zig-7 (Zwei Ig domain protein zig-7), Caenorhabditis elegans [O44730]

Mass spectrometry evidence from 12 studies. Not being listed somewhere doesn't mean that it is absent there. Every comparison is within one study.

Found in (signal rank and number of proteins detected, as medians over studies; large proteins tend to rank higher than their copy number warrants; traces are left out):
adult worm — no. 900 of 1900 (1 study)
whole organism — no. 1800 of 4500 (3 studies, 500 to 3000)
whole body — no. 2600 of 5100 (5 studies, 2000 to 3200)
whole animal — no. 2200 of 3600 (2 studies, 1200 to 3200)

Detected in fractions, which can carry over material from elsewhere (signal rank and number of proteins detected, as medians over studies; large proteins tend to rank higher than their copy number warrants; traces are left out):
whole-animal lysate, soluble fraction — no. 960 of 4000 (1 study)

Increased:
adult day 10 vs adult day 1, in single whole adult Caenorhabditis elegans worms: 2.6x (n=10)
adult day 5 vs adult day 1, in single whole adult Caenorhabditis elegans worms: 2.1x (n=11)
day 15 vs day 1 of adulthood, wild type, in whole adult C. elegans worms: 2.4x (n=4)

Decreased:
mobility class C vs mobility class A, in single whole aged Caenorhabditis elegans worms: 3.8x (n=10)
mobility class C vs mobility class B, in single whole aged Caenorhabditis elegans worms: 3.5x (n=10)
daf-2(e1370) vs wild type, both at day 15 of adulthood, in whole adult C. elegans worms: 6.1x (n=4)